ZNF330 (Zinc finger protein 330), Homo sapiens

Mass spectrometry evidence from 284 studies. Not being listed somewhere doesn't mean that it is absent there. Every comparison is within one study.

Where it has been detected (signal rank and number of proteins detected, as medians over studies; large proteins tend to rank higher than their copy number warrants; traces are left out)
* Ishikawa cells | no. 1600 of 6800 (1 study)
* mesangial cells | no. 1700 of 6800 (1 study)
* HFFF-TERT fibroblasts (Homo sapiens with human cytomegalovirus) | no. 1800 of 7300 (1 study)
* cultured adipocytes | no. 1900 of 6000 (1 study)
* SW620 cells | no. 2300 of 7900 (1 study)
* melanoma cells | no. 2300 of 7400 (1 study)
* imBMEP-A cells | no. 1700 of 3500 (1 study)
* SK-MEL-147 cells | no. 2600 of 8000 (1 study)
* HFFF-TERT fibroblasts (Homo sapiens with Human betaherpesvirus 5) | no. 2600 of 7800 (1 study)
* cancer cell lines | no. 2500 of 7300 (1 study)
* A673 cells | no. 2400 of 6300 (1 study)
* mammary epithelial and breast cancer cell lines | no. 2000 of 4300 (1 study)
* PEER cells | no. 1800 of 3400 (1 study)
* fibroblasts (Homo sapiens with Murine respirovirus) | no. 2700 of 7300 (1 study)
* HPDE cells | no. 1600 of 2500 (1 study)
* urothelial cells | no. 2800 of 7500 (1 study)
* Patu-T cells | no. 1700 of 2800 (1 study)
* pericytes (Homo sapiens with Human immunodeficiency virus 1 with Severe acute respiratory syndrome coronavirus 2) | no. 2700 of 6500 (1 study)
* SW480 cells | no. 2800 of 7200 (2 studies, 2100 to 3600)
* pericytes (Homo sapiens with Severe acute respiratory syndrome coronavirus 2) | no. 2700 of 6500 (1 study)
* mesenchymal stem cells | no. 2800 of 6900 (2 studies, 2600 to 3100)
* synovial membrane | no. 2800 of 7000 (1 study)
* HFFF2 cells | no. 2800 of 6700 (1 study)
* HFFF-TERT fibroblasts (Homo sapiens with Vaccinia virus) | no. 2800 of 6900 (2 studies, 2600 to 3000)
* JeKo-1 cells | no. 2600 of 5500 (1 study)
* LOUCY cells | no. 2100 of 3600 (1 study)
* KBM-7 cells | no. 3000 of 7500 (1 study)
* 143B cells | no. 2300 of 4500 (1 study)
* OPM-2 cells | no. 3100 of 8100 (1 study)
* CCRF-CEM cells | no. 2100 of 3600 (1 study)
* ALL-SIL cells | no. 2000 of 3300 (1 study)
* HFFF-TERT fibroblasts | no. 2900 of 6900 (2 studies, 2700 to 3100)
* SCaBER cells | no. 2600 of 5400 (1 study)
* H460 cells | no. 2900 of 6500 (1 study)
* LPS141 cells | no. 2900 of 6600 (1 study)
* AML cells | no. 2900 of 6600 (1 study)
* SK-N-BE(2) cells | no. 3100 of 7600 (1 study)
* lymphoma cell lines | no. 3400 of 9100 (1 study)
* renal proximal tubular epithelial cells | no. 3100 of 7500 (1 study)
* SK-MEL-2 cells | no. 2900 of 6600 (1 study)
* HEL cells | no. 2700 of 5500 (1 study)
* HSB-2 cells | no. 2100 of 3300 (1 study)
* HaCaT cells (Homo sapiens with Human alphaherpesvirus 1) | no. 2800 of 5800 (1 study)
* HaCaT cells | no. 2800 of 5800 (1 study)
* renal proximal tubular epithelial cells (Homo sapiens with BK polyomavirus) | no. 3200 of 7500 (1 study)
* urothelial cells (Homo sapiens with BK polyomavirus) | no. 3200 of 7500 (1 study)
* HFFF2 cells (Homo sapiens with Human betaherpesvirus 5) | no. 3100 of 6800 (1 study)
* pericytes | no. 3000 of 6500 (1 study)
* NCI-H1975 cells | no. 3300 of 7900 (1 study)
* luminal progenitor cells | no. 2900 of 5800 (1 study)
* HPB-ALL cells | no. 2200 of 3200 (1 study)
* SNU-C5 cells (Homo sapiens with Escherichia coli) | no. 3600 of 9100 (1 study)
* 1BR3-hTERT cells | no. 3300 of 7400 (1 study)
* NALM-6 cells | no. 3400 of 8100 (1 study)
* LP-1 cells | no. 3400 of 8100 (1 study)
* BLM cells | no. 3400 of 7700 (1 study)
* 293T cells (Homo sapiens with Severe acute respiratory syndrome coronavirus 2) | no. 3400 of 7600 (1 study)
* BT-549 cells | no. 3300 of 7500 (1 study)
* MOLT-16 cells | no. 2200 of 3400 (1 study)
* MOLT-4 cells | no. 2900 of 5600 (2 studies, 1800 to 4000)
* MD55A3 cells | no. 3400 of 7700 (1 study)
* tumor pericytes | no. 2900 of 5600 (1 study)
* RKO cells | no. 3300 of 7100 (2 studies, 2900 to 3700)
* 293T cells | no. 3400 of 7600 (1 study)
* MCF7 and T47D cells | no. 3400 of 7400 (1 study)
* DAOY cells | no. 3300 of 7000 (1 study)
* osteoblasts | no. 3300 of 7100 (1 study)
* P12-ICHIKAWA cells | no. 2300 of 3300 (1 study)
* SEM cells | no. 3600 of 8100 (1 study)
* microglia | no. 3400 of 7200 (1 study)
* 1321N1 cells | no. 4200 of 11000 (1 study)
* K562 cells | no. 3300 of 7000 (14 studies, middle half 3100 to 3800)
* aortic smooth muscle cells | no. 2900 of 5300 (1 study)
* embryonic stem cells | no. 3800 of 9000 (3 studies, 3700 to 4800)
* SNU-C5 cells | no. 3600 of 8000 (1 study)
* KMS-34 cells | no. 2800 of 4700 (1 study)
* SUM159PT cells | no. 3300 of 6400 (3 studies, 2400 to 3800)
* HEK293T cells | no. 3500 of 7100 (12 studies, middle half 3100 to 4100)
* U1 cells (Homo sapiens with Human immunodeficiency virus 1) | no. 3300 of 6400 (1 study)
* JJN-3 cells | no. 3800 of 8400 (1 study)
* NCI-H929 cells | no. 3800 of 8500 (1 study)
* cultured breast cell line | no. 3500 of 6900 (1 study)
* U937 cells | no. 3300 of 6100 (4 studies, 2900 to 3500)
* SH-SY5Y cells | no. 3800 of 8000 (6 studies, 3500 to 4600)
* A-498 cells | no. 3600 of 7400 (1 study)
* SK-MEL-28 cells | no. 4400 of 11000 (1 study)
* HPAC cells | no. 3300 of 6100 (1 study)
* OV81.2 cells | no. 3600 of 7200 (1 study)
* A549 cells (Homo sapiens with Simian adenovirus Y25 with Severe acute respiratory syndrome coronavirus 2) | no. 3400 of 6400 (1 study)
* OVCAR-8 cells | no. 3500 of 6600 (1 study)
* SK-OV-3 cells | no. 2700 of 3900 (1 study)
* Jurkat cells | no. 3600 of 7100 (10 studies, middle half 2900 to 4300)
* LM2 cells | no. 3700 of 7400 (1 study)
* HT-1080 cells | no. 3500 of 6600 (4 studies, 2500 to 5100)
* fibroblasts | no. 3600 of 7000 (2 studies, 2600 to 4600)
* T-ALL cells | no. 3700 of 7500 (1 study)
* hTERT RPE-1 cells | no. 3800 of 7800 (2 studies, 2700 to 5000)
* EOL-1 cells | no. 3300 of 5900 (1 study)
* DLD-1 cells | no. 3500 of 6600 (3 studies, 2200 to 4400)
* myotubes | no. 3000 of 4800 (1 study)
* GP2d cells | no. 3400 of 6200 (1 study)
* LS180 cells | no. 4600 of 11000 (1 study)
* PANC-1 cells | no. 3900 of 7800 (3 studies, 3200 to 4800)
* kidney tubular epithelial cells | no. 4200 of 9200 (1 study)
* Hs 578T cells | no. 3300 of 5600 (2 studies, 3200 to 3400)
* iPSC-derived neuronal cells | no. 3900 of 7600 (1 study)
* HT-29 cells | no. 3700 of 6800 (1 study)
* iPSC-derived astrocytes (Homo sapiens with JC polyomavirus) | no. 3900 of 7600 (1 study)
* dermal fibroblasts | no. 3600 of 6400 (3 studies, 3400 to 3900)
* MV4-11 cells | no. 3600 of 6700 (4 studies, 1700 to 6500)
* A431 cells | no. 4000 of 7900 (1 study)
* LS174T cells | no. 3500 of 6000 (1 study)
* induced pluripotent stem cells | no. 4000 of 8000 (4 studies, 3300 to 5100)
* HEK293 Flp-In cells | no. 4100 of 8400 (1 study)
* K029A cells | no. 3700 of 6600 (1 study)
* A549 cells | no. 3800 of 6900 (6 studies, 3300 to 5300)
* BT-20 cells | no. 4100 of 8100 (1 study)
* HMy2.C1R cells | no. 4000 of 7700 (1 study)
* differentiated neural progenitor cells | no. 3500 of 5900 (1 study)
* HCT116 cells | no. 4000 of 7600 (6 studies, 1400 to 4900)
* left ventricle | no. 3600 of 6100 (2 studies, 3500 to 3600)
* bone marrow plasma cells | no. 3500 of 5900 (1 study)
* AC16 cells (Homo sapiens with Severe acute respiratory syndrome coronavirus 2) | no. 3000 of 4400 (1 study)
* T2 cells | no. 3100 of 4700 (1 study)
* PL-21 cells | no. 3500 of 5700 (1 study)
* HEK293 cells | no. 4000 of 7700 (13 studies, middle half 3500 to 4700)
* LNCaP cells | no. 4100 of 7800 (2 studies, 4000 to 4100)
* thoracic aorta | no. 3800 of 6800 (1 study)
* MDA-MB-231 cells | no. 3700 of 6400 (12 studies, middle half 2500 to 4000)
* SW1990 cells | no. 3900 of 7000 (1 study)
* H9 embryonic stem cells | no. 3200 of 4600 (1 study)
* retinal pigment epithelium | no. 4000 of 7100 (1 study)
* pleura | no. 3500 of 5500 (1 study)
* MRC-5 cells | no. 3600 of 5900 (1 study)
* MCF-7 cells | no. 4100 of 7600 (8 studies, middle half 3600 to 4600)
* Mono-Mac-6 cells | no. 3700 of 6000 (1 study)
* Kasumi-1 cells | no. 3700 of 5900 (1 study)
* OCI-Ly1 cells | no. 4200 of 7900 (1 study)
* MDA-MB-468 cells | no. 5000 of 11000 (1 study)
* OCI-AML3 cells | no. 3700 of 6000 (1 study)
* NB1 cells | no. 3900 of 6700 (1 study)
* MM6 cells | no. 3700 of 5900 (1 study)
* MRC-5 cells (Homo sapiens with Simian adenovirus Y25 with Severe acute respiratory syndrome coronavirus 2) | no. 3700 of 5900 (1 study)
* H441 cells | no. 4200 of 7700 (2 studies, 4000 to 4500)
* PC-3 cells | no. 4600 of 9000 (1 study)
* MM.1S cells | no. 4100 of 7000 (3 studies, 2100 to 4300)
* PLB-985 cells | no. 3700 of 5900 (1 study)
* AsPC-1 cells | no. 4000 of 6700 (1 study)
* THP-1 macrophages (Homo sapiens with Vaccinia virus) | no. 4200 of 7200 (1 study)
* ME-1 cells | no. 3700 of 5800 (1 study)
* NT2-D1 cells | no. 3500 of 5000 (1 study)
* Huh7 cells | no. 4300 of 7600 (3 studies, 3300 to 6600)
* THP-1 macrophages | no. 3900 of 6300 (2 studies, 3700 to 4100)
* NCI-H292 cells | no. 3800 of 6000 (1 study)
* CD34+ hematopoietic stem/progenitor cells | no. 4100 of 7000 (1 study)
* BJ-5ta cells | no. 4000 of 6400 (1 study)
* MEG-01 cells | no. 4300 of 7400 (1 study)
* HL-60 cells | no. 3700 of 5500 (2 studies, 3500 to 3900)
* UT-7 cells | no. 3800 of 5900 (1 study)
* osteosarcoma cells | no. 4200 of 7100 (1 study)
* Merkel cell carcinoma xenograft tumor (Homo sapiens with Mus musculus) | no. 5200 of 11000 (1 study)
* Huh7 cells (Homo sapiens with Severe acute respiratory syndrome coronavirus 2) | no. 4400 of 7600 (1 study)
* pancreatic neuroendocrine neoplasm | no. 4200 of 7000 (1 study)
* Hep3B2.1-7 cells | no. 4100 of 6600 (1 study)
* HAP1 cells | no. 4300 of 7200 (7 studies, 2700 to 6100)
* NB4 cells | no. 3900 of 6000 (1 study)
* OCI-AML2 cells | no. 4000 of 6100 (1 study)
* A375 cells | no. 4300 of 7100 (4 studies, 3100 to 4600)
* HEL92.1.7 cells | no. 3900 of 5800 (1 study)
* cerebral organoids | no. 4300 of 6900 (2 studies, 4000 to 4500)
* OCI-AML5 cells | no. 3900 of 5900 (1 study)
* organotypic epidermis | no. 4200 of 6700 (1 study)
* giant cell tumor of bone cells | no. 4300 of 7000 (1 study)
* OECM-1 cells | no. 4200 of 6700 (1 study)
* iPSC-derived microglia | no. 4300 of 6700 (2 studies, 4200 to 4300)
* MelJuSo cells | no. 4300 of 6700 (1 study)
* HCCLM3 cells | no. 4000 of 5800 (1 study)
* KG-1a cells | no. 4100 of 6000 (1 study)
* A549-ACE2 cells | no. 4000 of 5700 (1 study)
* induced neurons | no. 4800 of 8100 (2 studies, 3300 to 6200)
* RS4;11 cells | no. 4000 of 5800 (1 study)
* foreskin fibroblasts | no. 4500 of 7200 (1 study)
* fibroblasts (Homo sapiens with human cytomegalovirus) | no. 4300 of 6600 (1 study)
* bone marrow mesenchymal stem cells | no. 4400 of 7100 (1 study)
* A549-ACE2 cells (Homo sapiens with Severe acute respiratory syndrome coronavirus 2) | no. 4200 of 6300 (1 study)
* articular chondrocytes | no. 4500 of 7200 (1 study)
* cardiac organoids | no. 4300 of 6600 (1 study)
* glioma stem cells | no. 4900 of 8500 (2 studies, 3800 to 6100)
* NCI-H660 cells | no. 5200 of 9500 (1 study)
* MEL202 R625G-DEG cells | no. 4800 of 7900 (1 study)
* MIA PaCa-2 cells | no. 4500 of 7000 (3 studies, 3700 to 5800)
* SKM-1 cells | no. 4200 of 6000 (1 study)
* NCI-H2030 cells | no. 4800 of 7900 (1 study)
* cervical squamous cell carcinoma cells | no. 4400 of 6300 (1 study)
* prostate cancer organoids | no. 4600 of 7100 (1 study)
* umbilical vein endothelial cells | no. 4500 of 6500 (1 study)
* prostate cancer cells | no. 5500 of 9600 (1 study)
* hESC-derived organoids | no. 4700 of 7200 (1 study)
* mammary xenograft tumor (Homo sapiens with Mus musculus) | no. 5100 of 8300 (1 study)
* RC-K8 cells | no. 4900 of 7800 (1 study)
* U-87 MG cells | no. 5000 of 7900 (2 studies, 4900 to 5100)
* HepG2 cells | no. 4900 of 7700 (5 studies, 3200 to 5700)
* glioblastoma cells | no. 5300 of 8700 (2 studies, 4500 to 6100)
* EBC-1 cells | no. 4800 of 7100 (1 study)
* embryoid bodies | no. 4800 of 7200 (1 study)
* trophectoderm-like cells | no. 5300 of 8600 (1 study)
* Ramos cells | no. 4800 of 6800 (1 study)
* mobilized peripheral blood CD34+ cells | no. 5300 of 8300 (1 study)
* leukemic stem/progenitor cells | no. 5200 of 7800 (1 study)
* cholangiocytes | no. 5100 of 7500 (1 study)
* aortic endothelial cells | no. 5500 of 8600 (1 study)
* iPSC-derived macrophages | no. 5700 of 9100 (1 study)
* brain endothelial cells | no. 5500 of 8500 (1 study)
* U2OS cells | no. 5300 of 8000 (3 studies, 5000 to 5500)
* lung endothelial cells | no. 5600 of 8500 (1 study)
* PSN1 cells | no. 5800 of 8900 (1 study)
* liver endothelial cells | no. 5700 of 8400 (1 study)
* kidney endothelial cells | no. 5800 of 8500 (1 study)
* SW1463 cells | no. 5800 of 8600 (1 study)
* iPSC-derived neural cells | no. 5800 of 8300 (1 study)
* T-REx-293 cells | no. 6000 of 8900 (1 study)
* cardiac endothelial cells | no. 5900 of 8400 (1 study)
* HUVEC | no. 5900 of 8500 (1 study)
* iPSC-derived cardiomyocytes | no. 6800 of 11000 (1 study)
* colorectal tumor | no. 6600 of 10000 (1 study)

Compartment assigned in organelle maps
* ribosome (UniProt gives nucleus and nucleolus) | Flp-In 293 cells
* cytosol (UniProt gives nucleus and nucleolus) | HEK293 cells

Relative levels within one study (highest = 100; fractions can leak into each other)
* haematopoietic and lymphoid cancer cell lines 100, autonomic ganglia cancer cell lines 73, prostate cancer cell lines 51, skin cancer cell lines 50, down to biliary tract cancer cell lines 21
* HCC1569 cells 100, HCC1937 cells 80, SK-BR-3 cells 68, BT-549 cells 67, down to MCF7 cells 43
* SK-N-AS cells 100, Jurkat cells 97, HEK293T cells 73, CAL-33 cells 37
* HLE cells 100, HLF cells 83, PH5CH hepatocytes 56, HuH-1 cells 32, down to SNU-387 cells 4
* SK-MEL-147 cells 100, LPS141 cells 84, SK-MEL-2 cells 78, Jurkat cells 78, down to NCI-H2030 cells 28
* PANC-1 cells 100, HPAC cells 95, SW1990 cells 67, MIA PaCa-2 cells 67, down to Panc 10.05 cells 27
* HLE cells 100, HLF cells 82, PH5CH cells 56, PH5CH-LTm cells 45, down to SNU-387 cells 4

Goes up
* gemcitabine (20 nM, 24 h) vs untreated [human A375 melanoma cells]: 1.5x (n=3)
* EBV infection (2 days) vs uninfected [primary B cells isolated from human peripheral blood and cultured]: 1.6x (n=3)
* EBV infection (4 days) vs uninfected [primary B cells isolated from human peripheral blood and cultured]: 1.8x (n=3)
* EBV infection (7 days) vs uninfected [primary B cells isolated from human peripheral blood and cultured]: 1.6x (n=3)
* EBV infection (14 days) vs uninfected [primary B cells isolated from human peripheral blood and cultured]: 1.4x (n=3)
* EBV infection (28 days) vs uninfected [primary B cells isolated from human peripheral blood and cultured]: 1.6x (n=3)
* SARS-CoV-2 infection (24 h) vs mock [human Calu-3 cells]: 1.5x (n=3)
* Plasmax vs DMEM culture medium [human CRL-1620 brain cancer cells]: quantified only in Plasmax (n=3)
* gefitinib-resistant HCC827/GR vs parental HCC827 [human HCC827 lung adenocarcinoma cells]: 1.6x (n=3)
* cysteine-free medium vs complete medium (24 h) [human HEK293T cells]: 1.6x (n=4)
* imatinib-resistant ImR vs parental K562, both drug-free [human K562 chronic myeloid leukemia cells and their imatinib-resistant derivative ImR]: 1.4x (n=4)
* stimulation (anti-CD3/CD28, IL-12, IL-18, 18 h) vs IL-2 only [IL-2 expanded human MAIT cells isolated from blood and cultured]: 1.6x (n=4)
* palbociclib alone (enlarged) vs palbociclib plus Torin1 for 6 days [human RPE1 cells arrested in G1 with palbociclib]: 1.3x (n=3)

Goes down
* ITM2B knockdown vs control [migrasomes purified from human 786-O renal carcinoma cells]: 2.6x (n=3)
* gefitinib (48 h) vs untreated, both with BCL6 siRNA [human A431 epidermoid carcinoma cells]: 1.4x (n=3)
* triciribine (6 h) vs DMSO (6 h) [human ALL-SIL T-cell acute lymphoblastic leukemia cells]: 1.5x (n=4)
* SARS-CoV-2 infection vs mock, both vehicle-treated [primary normal human bronchial epithelial cells (NHBE) grown in culture]: 2.2x (n=6)
* cortical organoids (IDMA medium) vs undifferentiated iPSCs [10-week cortical organoids differentiated from human induced pluripotent stem cells vs human induced pluripotent stem cells (UCLiOO017-A-1 line)]: quantified only in iPSC (n=3)
* STM METTL3 inhibitor vs DMSO [cultured human cells]: 1.4x (n=4)
* IFNα2a vs untreated, in USP18 knockout [human HAP1 cells]: quantified only in KO (n=3)
* indisulam (24 h) vs DMSO [human HCT116 cells]: 1.7x (n=6)
* doxycycline induction of GFP-TDP-43 wild type vs uninduced [human HEK-293 cells with a doxycycline-inducible GFP-TDP-43 wild type transgene]: 1.7x (n=4)
* chronic heat stress 39 °C for 4 days vs 37 °C, wild type [human HEK293T cells]: 1.6x (n=3)
* chronic heat stress 39 °C for 4 days vs 37 °C, Hsp90α knockout [human HEK293T cells]: 1.5x (n=3)
* cPDS vs untreated [human HEK293T cells]: 1.5x (n=5)
* venetoclax-azacitidine resistant subline vs parental [human HL-60 acute myeloid leukemia cells]: 1.9x (n=4)
* induced hepatocytes vs iPSCs, both control [induced hepatocytes differentiated from human iPSCs in culture vs human induced pluripotent stem cells]: 2x (n=5)
* day 7 of neuronal differentiation vs undifferentiated iPSCs [human KOLF2.1J iPSCs differentiated into neurons in culture]: 1.6x (n=5)
* day 5 vs day 3 of doxycycline-induced NGN3 differentiation [human NGN3-inducible iPSC-derived neurons (NGN3m line) differentiated in culture]: 2.4x (n=3)
* HSV-1 (MOI 1, 5 days) vs mock infection [human iPSC-derived (KOLF2.1J) neurons differentiated for 21 days]: 2.1x (n=3)
* day 4 of differentiation vs day 0 iPSCs [human Ff-I01 iPSCs differentiated into hepatocyte-like cells in 2D culture]: 1.5x (n=2)
* day 7 of differentiation vs day 0 iPSCs [human Ff-I01 iPSCs differentiated into hepatocyte-like cells in 2D culture]: 2.5x (n=3)
* day 9 of differentiation vs day 0 iPSCs [human Ff-I01 iPSCs differentiated into hepatocyte-like cells in 2D culture]: 2.6x (n=3)
* day 11 of differentiation vs day 0 iPSCs [human Ff-I01 iPSCs differentiated into hepatocyte-like cells in 2D culture]: 2.5x (n=3); this study has 3 more such comparisons
* CTL019 CAR-T cells (3 days) vs no CAR-T cells, non-targeting control [human JeKo-1 mantle cell lymphoma cells with CRISPR activation]: 1.6x (n=3)
* long-term estrogen-deprived (LTED) vs parental, both serum-starved and unstimulated [human MCF7 breast cancer cells]: 2.2x (n=3)
* long-term estrogen-deprived (LTED) cells in their own estrogen-free medium vs parental cells in normal medium [human MCF7 breast cancer cells]: 2.8x (n=3)
* long-term estrogen deprivation vs parental regular medium [human MCF7 breast cancer cells]: 2.6x (n=3)
* WEHI-092 (10 µM, 24 h) vs DMSO [human MDA-MB-231 breast cancer cells]: 2x (n=4)
* radioresistant vs parental (radiosensitive) [human MDA-MB-231 triple-negative breast cancer cells]: 2x (n=3)
* dexamethasone plus spironolactone 10 µM vs solvent control [human MM1.S multiple myeloma cells]: 2.3x (n=4)
* day 3 vs day 0 of neuronal induction, 2D culture [human ReNcell neural stem cells differentiated into neurons]: 1.5x (n=2)
* day 8 vs day 0 of neuronal induction, 2D culture [human ReNcell neural stem cells differentiated into neurons]: 1.8x (n=2)
* day 18 vs day 0 of neuronal induction, 2D culture [human ReNcell neural stem cells differentiated into neurons]: 1.6x (n=2)
* day 3 vs day 0 of neuronal induction, 3D culture [human ReNcell neural stem cells differentiated into neurons]: 1.5x (n=2); this study has 2 more such comparisons
* 10 µM TBBPS vs DMSO (8 days) [in vitro differentiated human SGBS adipocytes]: 1.6x (n=4)
* retinoic acid in 10% FBS for 6 days vs undifferentiated [human SH-SY5Y neuroblastoma cells]: 2.1x (n=3)
* retinoic acid then retinoic acid plus TPA in 10% FBS for 6 days vs undifferentiated [human SH-SY5Y neuroblastoma cells]: 2.5x (n=3)
* retinoic acid in 3% FBS for 6 days vs undifferentiated [human SH-SY5Y neuroblastoma cells]: 1.7x (n=3)
* H2O2 (20 min) vs untreated [chromatin fraction of human U2OS cells]: 2x (n=4)
* TBXT-inhibiting DARPin D4 vs control DARPin E3_5, both with non-targeting sgRNA [human UM-Chor1 chordoma cells expressing Cas9]: quantified only in control (n=3)

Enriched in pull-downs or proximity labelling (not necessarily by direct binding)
* PLPBP co-immunoprecipitation vs control IgG [co-immunoprecipitations from human HEK293 cells]: quantified only in PLPBP IP (n=4)

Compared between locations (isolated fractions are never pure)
* nucleus vs cytosol, resting cells [Homo sapiens CD4+ T cells]: 4.1x lower (n=3)
* membrane/organelle fraction vs cytosol, resting cells [Homo sapiens CD4+ T cells]: 3.4x lower (n=3)
* foreskin fibroblasts vs H9 embryonic stem cells [Homo sapiens]: 1.5x higher (n=3)
* nuclear fraction vs cytoplasmic fraction [Homo sapiens HEK293F cells]: quantified only in cytoplasm input (n=4)
* HLE cells vs PH5CH hepatocytes [Homo sapiens]: 1.8x higher (n=3)

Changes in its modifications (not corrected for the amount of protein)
* Y253 phosphotyrosine (Q9Y3S2): BTK L528W vs wild-type BTK, both DMSO-treated [human TMD8 lymphoma cells expressing BTK]: 2.3x higher (n=2)
* Y253 phosphotyrosine (Q9Y3S2): pirtobrutinib vs DMSO in wild-type BTK cells [human TMD8 lymphoma cells expressing BTK]: 1.6x lower (n=2)
* Y253 phosphotyrosine (Q9Y3S2): pirtobrutinib vs DMSO in BTK L528W cells [human TMD8 lymphoma cells expressing BTK]: 3.1x lower (n=3)